Title: Mus musculus Cytochrome P450 26A1 (Cyp26a1) [O55127]

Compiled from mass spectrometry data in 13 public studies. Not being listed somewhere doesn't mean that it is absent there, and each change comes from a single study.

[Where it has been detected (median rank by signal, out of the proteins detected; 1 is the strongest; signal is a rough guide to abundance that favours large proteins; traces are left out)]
- hepatocytes | rank 2900 of 7100 (2 studies, 2500 to 3400)
- posterior presomitic mesoderm | rank 4500 of 7400 (1 study)
- liver | rank 4600 of 7300 (8 studies, middle half 3700 to 5000)

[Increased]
- CCl4 vs olive oil control, in liver of male C57BL/6 mice: 1.3x (n=3)
- NPLC0393 vs no NPLC0393, both with CCl4, in liver of male C57BL/6 mice: 1.8x (n=3)
- hepatocyte Tsc1 knockout with RagA GTP vs wild type, in livers of adult female mice after 24 h fasting: 3.6x (n=4)

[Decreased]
- CGI-58 ASO vs control ASO, both on CDAHFD, in liver of mice fed a choline-deficient, L-amino acid-defined, high-fat diet: 1.7x (n=6)
- hepatocyte Tsc1 knockout vs wild type, in livers of adult female mice after 24 h fasting: 1.6x (n=4)
- high-fat diet vs normal chow diet, in liver of mice: 3.4x (n=8)

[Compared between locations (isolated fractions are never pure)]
- posterior PSM vs anterior PSM, in Mus musculus: 7.2x higher (n=3)